== Proximity labelling around PIH1D1 in human Flp-In T-REx 293 cells grown with serum ==

PIH1D1 is the phospho-peptide-binding adaptor of the R2TP co-chaperone complex within the PAQosome. In BioID, a bait fused to a promiscuous biotin ligase biotinylates proteins that come near it in living cells; these are captured on streptavidin beads. PIH1D1-BirA was induced in Flp-In T-REx 293 cells grown with fetal bovine serum and compared with a BirA-EGFP control under the same conditions.

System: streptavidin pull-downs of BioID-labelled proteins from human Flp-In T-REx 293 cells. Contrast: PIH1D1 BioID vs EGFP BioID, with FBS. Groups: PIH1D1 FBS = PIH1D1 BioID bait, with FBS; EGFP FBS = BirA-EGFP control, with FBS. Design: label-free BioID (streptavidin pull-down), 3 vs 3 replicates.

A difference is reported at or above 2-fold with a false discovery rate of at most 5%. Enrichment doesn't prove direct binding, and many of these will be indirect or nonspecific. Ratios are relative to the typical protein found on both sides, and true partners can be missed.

Of 2586 proteins compared, 237 were enriched.

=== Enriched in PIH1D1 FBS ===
DISP complex protein LRCH3 (LRCH3): 330-fold, 3/3 agree; Dynein axonemal assembly factor 10 (DNAAF10): 170-fold, 3/3 agree; Putative RNA polymerase II subunit B1 CTD phosphatase RPAP2 (RPAP2): 120-fold, 3/3 agree; PIH1 domain containing 1 (PIH1D1): 75-fold, 3/3 agree; Protein UXT (UXT): 68-fold, 3/3 agree; ASNSD1 upstream open reading frame protein (ASDURF): 29-fold, 3/3 agree; Transport and Golgi organization protein 1 homolog (MIA3): 24-fold, 3/3 agree; Girdin (CCDC88A): 24-fold, 3/3 agree; p53 and DNA damage-regulated protein 1 (PDRG1): 18-fold, 3/3 agree; RNA polymerase II-associated protein 3 (RPAP3): 17-fold, 3/3 agree; Unconventional prefoldin RPB5 interactor 1 (URI1): 15-fold, 3/3 agree; Acyl-coenzyme A diphosphatase NUDT19 (NUDT19): 13-fold, 3/3 agree; DNA-directed RNA polymerase II subunit RPB1 (POLR2A): 13-fold, 3/3 agree; Prefoldin subunit 2 (PFDN2): 11-fold, 3/3 agree; RuvB-like 1 (RUVBL1): 10-fold, 3/3 agree; DNA-directed RNA polymerase II subunit GRINL1A (POLR2M): 9.2-fold, 3/3 agree; Prefoldin subunit 6 (PFDN6): 7.3-fold, 3/3 agree; Prefoldin subunit 5 (PFDN5): 7.3-fold, 3/3 agree; Prefoldin subunit 1 (PFDN1): 7.3-fold, 3/3 agree; DNA-directed RNA polymerases I, II, and III subunit RPABC3 (POLR2H): 6.9-fold, 3/3 agree; DnaJ homolog subfamily A member 2 (DNAJA2): 6.8-fold, 3/3 agree; Protein transport protein Sec16A (SEC16A): 6.6-fold, 3/3 agree; E3 ubiquitin-protein ligase HECTD1 (HECTD1): 6.3-fold, 3/3 agree.
DnaJ homolog subfamily A member 1 (DNAJA1): 6.3-fold, 3/3 agree; Prefoldin subunit 4 (PFDN4): 5.9-fold, 3/3 agree; DNA-directed RNA polymerase II subunit RPB3 (POLR2C): 5.8-fold, 3/3 agree; DNA-directed RNA polymerases I, II, and III subunit RPABC1 (POLR2E): 5.7-fold, 3/3 agree; Ubiquitin carboxyl-terminal hydrolase isozyme L1 (UCHL1): 5.5-fold, 3/3 agree; DNA-directed RNA polymerase II subunit RPB2 (POLR2B): 5.5-fold, 3/3 agree; MAX gene-associated protein (MGA): 5.4-fold, 3/3 agree; Inactive tyrosine-protein kinase PEAK1 (PEAK1): 5.2-fold, 3/3 agree; A-kinase anchor protein 11 (AKAP11): 5.2-fold, 3/3 agree; Dual E2 ubiquitin-conjugating enzyme/E3 ubiquitin-protein ligase BIRC6 (BIRC6): 5.1-fold, 3/3 agree; DNA-directed RNA polymerase (POLR1A): 4.9-fold, 3/3 agree; Acetyl-CoA carboxylase 2 (ACACB): 4.6-fold, 3/3 agree; Thyroid receptor-interacting protein 11 (TRIP11): 4.3-fold, 3/3 agree; E3 ubiquitin-protein ligase UBR5 (UBR5): 4.3-fold, 3/3 agree; Phosphoribosylformylglycinamidine synthase (PFAS): 4.2-fold, 3/3 agree; Chromodomain-helicase-DNA-binding protein 8 (CHD8): 4.2-fold, 3/3 agree; ATP-binding cassette sub-family E member 1 (ABCE1): 4.2-fold, 3/3 agree; Acetyl-CoA carboxylase 1 (A2NX49): 4-fold, 3/3 agree; ER lumen protein-retaining receptor 2 (KDELR2): 3.9-fold, 3/3 agree; Telomere length regulation protein TEL2 homolog (TELO2): 3.9-fold, 3/3 agree; DNA-directed RNA polymerase I subunit RPA2 (POLR1B): 3.8-fold, 3/3 agree; Nuclear receptor corepressor 1 (NCOR1): 3.6-fold, 3/3 agree; Pleiotropic regulator 1 (PLRG1): 3.6-fold, 3/3 agree.
WD repeat and coiled-coil-containing protein (WDCP): 3.6-fold, 3/3 agree; Protein lin-54 homolog (LIN54): 3.5-fold, 3/3 agree; YEATS domain-containing protein 2 (YEATS2): 3.5-fold, 3/3 agree; KAT8 regulatory NSL complex subunit 3 (KANSL3): 3.4-fold, 3/3 agree; BRCA2-interacting transcriptional repressor EMSY (EMSY): 3.4-fold, 3/3 agree; Histone H3.1 (H3C1/H3-4): 3.3-fold, 3/3 agree; NudC domain-containing protein 3 (NUDCD3): 3.3-fold, 3/3 agree; Adenomatous polyposis coli protein (APC): 3.2-fold, 3/3 agree; DNA-directed RNA polymerase III subunit RPC1 (POLR3A): 3.2-fold, 3/3 agree; Glycogen phosphorylase, brain form (PYGB): 3.2-fold, 3/3 agree; Intermembrane lipid transfer protein VPS13A (VPS13A): 3.2-fold, 3/3 agree; CDP-diacylglycerol--inositol 3-phosphatidyltransferase (CDIPT): 3.1-fold, 3/3 agree; TELO2-interacting protein 1 homolog (TTI1): 3.1-fold, 3/3 agree; NAD-dependent protein deacetylase sirtuin-2 (SIRT2): 3.1-fold, 3/3 agree; M-phase phosphoprotein 9 (MPHOSPH9): 3-fold, 3/3 agree; GPN-loop GTPase 1 (GPN1): 3-fold, 3/3 agree; Histone H3.2 (H3C15): 2.9-fold, 3/3 agree; Dedicator of cytokinesis protein 7 (DOCK7): 2.9-fold, 3/3 agree; DNA-directed RNA polymerase II subunit RPB11-a (POLR2J/POLR2J3/POLR2J2): 2.9-fold, 3/3 agree; Leucine-rich repeat and calponin homology domain-containing protein 1 (LRCH1): 2.9-fold, 3/3 agree; Ceroid-lipofuscinosis neuronal protein 6 (CLN6): 2.9-fold, 3/3 agree; Developmentally-regulated GTP-binding protein 1 (DRG1): 2.9-fold, 3/3 agree; Histone H3.3 (H3-3A): 2.8-fold, 3/3 agree.
Nucleolar GTP-binding protein 2 (GNL2): 2.8-fold, 3/3 agree; Centriolar satellite-associated tubulin polyglutamylase complex regulator 1 (CSTPP1): 2.7-fold, 3/3 agree; DNA-directed RNA polymerase III subunit RPC2 (POLR3B): 2.7-fold, 3/3 agree; Elongator complex protein 3 (ELP3): 2.7-fold, 3/3 agree; Centrosomal protein of 131 kDa (CEP131): 2.7-fold, 3/3 agree; YY1-associated protein 1 (YY1AP1): 2.7-fold, 3/3 agree; Histone-lysine N-methyltransferase SETD1A (SETD1A): 2.7-fold, 3/3 agree; Transcriptional regulator Kaiso (ZBTB33): 2.7-fold, 3/3 agree; Leucine-rich repeat-containing protein 59 (LRRC59): 2.7-fold, 3/3 agree; Protein ecdysoneless homolog (ECD): 2.7-fold, 3/3 agree; Rab GDP dissociation inhibitor beta (GDI2): 2.6-fold, 3/3 agree; Protein AAR2 homolog (AAR2): 2.6-fold, 3/3 agree; Casein kinase I isoform epsilon (CSNK1E): 2.6-fold, 3/3 agree; 116 kDa U5 small nuclear ribonucleoprotein component (EFTUD2): 2.6-fold, 3/3 agree; Pre-mRNA-processing-splicing factor 8 (PRPF8): 2.6-fold, 3/3 agree; Histone-lysine N-methyltransferase 2B (KMT2B): 2.6-fold, 3/3 agree; Nuclear factor related to kappa-B-binding protein (NFRKB): 2.6-fold, 3/3 agree; Protein cereblon (CRBN): 2.5-fold, 3/3 agree; Methylcrotonoyl-CoA carboxylase subunit alpha, mitochondrial (MCCC1): 2.5-fold, 3/3 agree; Adapter molecule crk (CRK): 2.5-fold, 3/3 agree; Probable helicase with zinc finger domain (HELZ): 2.5-fold, 3/3 agree; Histone-lysine N-methyltransferase 2A (KMT2A): 2.5-fold, 3/3 agree; Prefoldin subunit 3 (VBP1): 2.5-fold, 3/3 agree.
Glutamine and serine-rich protein 1 (QSER1): 2.5-fold, 3/3 agree; Bridge-like lipid transfer protein family member 3A (BLTP3A): 2.4-fold, 3/3 agree; Zinc finger protein 106 (ZNF106): 2.4-fold, 3/3 agree; Protein flightless-1 homolog (FLII): 2.4-fold, 3/3 agree; BCL-6 corepressor (BCOR): 2.4-fold, 3/3 agree; Ubiquitin carboxyl-terminal hydrolase BAP1 (BAP1): 2.3-fold, 3/3 agree; Electron transfer flavoprotein subunit beta (ETFB): 2.3-fold, 3/3 agree; Protein ITPRID2 (ITPRID2): 2.3-fold, 3/3 agree; T-complex protein 1 subunit theta (CCT8): 2.3-fold, 3/3 agree; Translation initiation factor eIF2 assembly protein (CDC123): 2.3-fold, 3/3 agree; Pericentrin (PCNT): 2.3-fold, 3/3 agree; Nuclear envelope integral membrane protein 1 (NEMP1): 2.3-fold, 3/3 agree; Disks large homolog 5 (DLG5): 2.3-fold, 3/3 agree; Histone-lysine N-methyltransferase 2D (KMT2D): 2.3-fold, 3/3 agree; Myosin-10 (MYH10): 2.3-fold, 3/3 agree; F-box only protein 7 (FBXO7): 2.2-fold, 3/3 agree; Phosphatidylinositol 4-phosphate 3-kinase C2 domain-containing subunit alpha (PIK3C2A): 2.2-fold, 3/3 agree; Transcription initiation factor TFIID subunit 4 (TAF4): 2.2-fold, 3/3 agree; Dihydroxyacetone phosphate acyltransferase (GNPAT): 2.2-fold, 3/3 agree; Cytoplasmic dynein 2 heavy chain 1 (DYNC2H1): 2.2-fold, 3/3 agree; Keratin, type II cytoskeletal 8 (KRT8): 2.2-fold, 3/3 agree; Methionine synthase (MTR): 2.2-fold, 3/3 agree; Erlin-2 (ERLIN2): 2.2-fold, 3/3 agree.
Propionyl-CoA carboxylase alpha chain, mitochondrial (PCCA): 2.2-fold, 3/3 agree; Thymidylate synthase (TYMS): 2.2-fold, 3/3 agree; Granule associated Rac and RHOG effector protein 1 (GARRE1): 2.2-fold, 3/3 agree; Sentrin-specific protease 6 (SENP6): 2.2-fold, 3/3 agree; Arginine and glutamate-rich protein 1 (ARGLU1): 2.2-fold, 3/3 agree; Cellular tumor antigen p53 (TP53): 2.2-fold, 3/3 agree; Nucleoside diphosphate kinase, mitochondrial (NME4): 2.2-fold, 3/3 agree; Cleavage and polyadenylation specificity factor subunit 4 (CPSF4): 2.1-fold, 3/3 agree; WASH complex subunit 4 (WASHC4): 2.1-fold, 3/3 agree; Electron transfer flavoprotein subunit alpha, mitochondrial (ETFA): 2.1-fold, 3/3 agree; Centriole and centriolar satellite protein OFD1 (OFD1): 2.1-fold, 3/3 agree; DNA-directed RNA polymerases I and III subunit RPAC1 (POLR1C): 2.1-fold, 3/3 agree; Methylcrotonoyl-CoA carboxylase beta chain, mitochondrial (MCCC2): 2.1-fold, 3/3 agree; Peroxisomal membrane protein PMP34 (SLC25A17): 2.1-fold, 3/3 agree; Leucine-rich repeat and calponin homology domain-containing protein 2 (LRCH2): 2.1-fold, 3/3 agree; Msx2-interacting protein (SPEN): 2.1-fold, 3/3 agree; Gem (Nuclear organelle) associated protein 4 (GEMIN4): 2.1-fold, 3/3 agree; Vimentin (VIM): 2-fold, 3/3 agree; Centrosomal protein of 192 kDa (CEP192): 2-fold, 3/3 agree; ATPase family gene 2 protein homolog B (AFG2B): 2-fold, 3/3 agree; GMP synthase [glutamine-hydrolyzing] (GMPS): 2-fold, 3/3 agree; DNA repair protein RAD50 (RAD50): 2-fold, 3/3 agree; Cytochrome c oxidase subunit 3 (COX3): 2-fold, 3/3 agree.
Acetyl-CoA carboxylase 1 (ACACA): 2-fold, 3/3 agree; F-box/WD repeat-containing protein 11 (FBXW11): 2-fold, 3/3 agree.

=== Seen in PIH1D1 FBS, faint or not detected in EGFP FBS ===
Sorting nexin-17 (SNX17): 3/3 replicates; Dihydrolipoyllysine-residue succinyltransferase component of 2-oxoglutarate dehydrogenase complex, mitochondrial (DLST): 3/3 replicates; Sister chromatid cohesion protein DCC1 (DSCC1): 3/3 replicates; snRNA-activating protein complex subunit 4 (SNAPC4): 3/3 replicates; Mediator of RNA polymerase II transcription subunit 14 (MED14): 3/3 replicates; U6 snRNA-associated Sm-like protein LSm2 (LSM2): 3/3 replicates; Chromosome transmission fidelity protein 8 homolog (CHTF8): 3/3 replicates; DNA-directed RNA polymerase II subunit RPB9 (POLR2I): 3/3 replicates; DNA-directed RNA polymerase II subunit RPB7 (POLR2G): 3/3 replicates; DNA-directed RNA polymerase II subunit RPB4 (POLR2D): 3/3 replicates; U6 snRNA-associated Sm-like protein LSm1 (LSM1): 3/3 replicates; Zinc finger protein 40 (HIVEP1): 3/3 replicates; NADH dehydrogenase [ubiquinone] 1 alpha subcomplex subunit 8 (NDUFA8): 3/3 replicates; Melanoma inhibitory activity protein 2 (MIA2): 3/3 replicates; Metalloendopeptidase OMA1, mitochondrial (OMA1): 3/3 replicates.
Brefeldin A-inhibited guanine nucleotide-exchange protein 3 (ARFGEF3): 3/3 replicates; Breast cancer type 2 susceptibility protein (BRCA2): 3/3 replicates; Histone-lysine N-methyltransferase, H3 lysine-79 specific (DOT1L): 3/3 replicates; Mitochondrial disaggregase (CLPB): 3/3 replicates; Large ribosomal subunit protein uL29 (RPL35): 3/3 replicates; Polycomb group RING finger protein 1 (PCGF1): 3/3 replicates; Keratin, type I cytoskeletal 19 (KRT19): 3/3 replicates; Centrosomal protein of 152 kDa (CEP152): 3/3 replicates; C-myc promoter-binding protein (DENND4A): 3/3 replicates; Aldehyde dehydrogenase family 3 member A2 (ALDH3A2): 3/3 replicates; ADP-ribosylation factor-like protein 8B (ARL8B/ARL8A): 3/3 replicates; AH receptor-interacting protein (AIP): 3/3 replicates; Lysine-specific demethylase 2B (KDM2B): 3/3 replicates; DDB1- and CUL4-associated factor 13 (DCAF13): 3/3 replicates; Rap1 GTPase-GDP dissociation stimulator 1 (RAP1GDS1): 3/3 replicates.
Ankyrin repeat domain-containing protein 26 (ANKRD26): 3/3 replicates; Tubulin--tyrosine ligase-like protein 12 (TTLL12): 3/3 replicates; E3 ISG15--protein ligase HERC5 (HERC5): 3/3 replicates; NADH dehydrogenase [ubiquinone] iron-sulfur protein 7, mitochondrial (NDUFS7): 3/3 replicates; Decapping and exoribonuclease protein (DXO): 3/3 replicates; Glucocorticoid modulatory element-binding protein 2 (GMEB2): 3/3 replicates; Septin-5 (SEPTIN5): 3/3 replicates; HEAT repeat-containing protein 6 (HEATR6): 3/3 replicates; General transcription factor 3C polypeptide 2 (GTF3C2): 3/3 replicates; PH domain leucine-rich repeat-containing protein phosphatase 1 (PHLPP1): 3/3 replicates; Transmembrane protein 131 (TMEM131): 3/3 replicates; Ras-related protein Rab-5B (RAB5B): 3/3 replicates; E3 ubiquitin-protein ligase UHRF1 (UHRF1): 3/3 replicates; Mediator of RNA polymerase II transcription subunit 23 (MED23): 3/3 replicates; Adenylyltransferase and sulfurtransferase MOCS3 (MOCS3): 3/3 replicates.
Oxysterol-binding protein-related protein 6 (OSBPL6): 3/3 replicates; Kelch-like protein 26 (KLHL26): 3/3 replicates; snRNA-activating protein complex subunit 1 (SNAPC1): 3/3 replicates; Lysine-specific demethylase 6A (KDM6A): 3/3 replicates; Zinc finger protein 30 homolog (ZFP30/ZFP82): 3/3 replicates; Cytoplasmic aconitate hydratase (ACO1): 3/3 replicates; Protein kinase C alpha type (PRKCA): 3/3 replicates; U3 small nucleolar RNA-associated protein 15 homolog (UTP15): 3/3 replicates; Trafficking protein particle complex subunit 8 (TRAPPC8): 3/3 replicates; Brefeldin A-inhibited guanine nucleotide-exchange protein 1 (ARFGEF1): 3/3 replicates; Putative GTP-binding protein 6 (GTPBP6): 3/3 replicates; Protein zwilch homolog (ZWILCH): 3/3 replicates; Coiled-coil domain-containing protein 138 (CCDC138): 3/3 replicates; Autophagy-related protein 9A (ATG9A): 3/3 replicates; U3 small nucleolar RNA-associated protein 25 homolog (UTP25): 3/3 replicates.
Dol-P-Glc:Glc(2)Man(9)GlcNAc(2)-PP-Dol alpha-1,2-glucosyltransferase (ALG10B/ALG10): 3/3 replicates; Cell division control protein 45 homolog (CDC45): 3/3 replicates; C10orf12 protein (C10orf12): 3/3 replicates; Probable ATP-dependent RNA helicase DDX49 (DDX49): 3/3 replicates; cGMP-dependent protein kinase 1 (PRKG1): 3/3 replicates; Protein Smaug homolog 2 (SAMD4B): 3/3 replicates; mRNA-capping enzyme (RNGTT): 3/3 replicates; EKC/KEOPS complex subunit GON7 (GON7): 3/3 replicates; Eukaryotic translation initiation factor 6 (EIF6): 3/3 replicates; Gem-associated protein 2 (GEMIN2): 3/3 replicates; Inorganic pyrophosphatase 2, mitochondrial (PPA2): 3/3 replicates; Testis-specific Y-encoded-like protein 1 (TSPYL1): 3/3 replicates; CD2 antigen cytoplasmic tail-binding protein 2 (CD2BP2): 3/3 replicates; Protein FAM171A2 (FAM171A2): 3/3 replicates; Sperm-associated antigen 1 (SPAG1): 3/3 replicates.
Melanoma-associated antigen D1 (MAGED1): 3/3 replicates; Kinesin-like protein KIF7 (KIF7): 3/3 replicates; Dedicator of cytokinesis protein 8 (DOCK8): 3/3 replicates; RANBP2-like and GRIP domain-containing protein 5/6 (RGPD5): 3/3 replicates; Plexin-B2 (PLXNB2): 3/3 replicates; E3 ubiquitin-protein ligase Hakai (CBLL1): 3/3 replicates; Ubiquitin-like modifier-activating enzyme 6 (UBA6): 3/3 replicates; Protein Njmu-R1 (C17orf75): 3/3 replicates; Zinc finger protein 518A (ZNF518A): 3/3 replicates; Diacylglycerol kinase zeta (DGKZ/DGKI): 3/3 replicates; Protein EFR3 homolog A (EFR3A): 3/3 replicates; Claspin (CLSPN): 3/3 replicates; Centrosomal protein of 72 kDa (CEP72): 3/3 replicates; Zinc finger ZZ-type and EF-hand domain-containing protein 1 (ZZEF1): 3/3 replicates; Rho GTPase-activating protein SYDE1 (SYDE1): 3/3 replicates.
Transcription regulator protein BACH1 (BACH1): 3/3 replicates; TBC1 domain family member 9B (TBC1D9B): 3/3 replicates; DNA polymerase epsilon subunit 2 (POLE2): 3/3 replicates; Ubiquitin carboxyl-terminal hydrolase 34 (USP34): 3/3 replicates; Dedicator of cytokinesis protein 11 (DOCK11): 3/3 replicates; ATP-dependent RNA helicase DDX51 (DDX51): 3/3 replicates; Nucleolus and neural progenitor protein (NEPRO): 3/3 replicates.

Labelled neighbours include the PAQosome subunits (UXT, ASDURF, PDRG1, RPAP3, URI1, RUVBL1, PFDN2, PFDN6) and DNAAF10, canonical prefoldin subunits (PFDN1, PFDN4, PFDN5, VBP1), many RNA polymerase II subunits and RPAP2. BioID reports proximity rather than direct binding, so some hits such as LRCH3 or Golgi-linked proteins may be nearby rather than bound.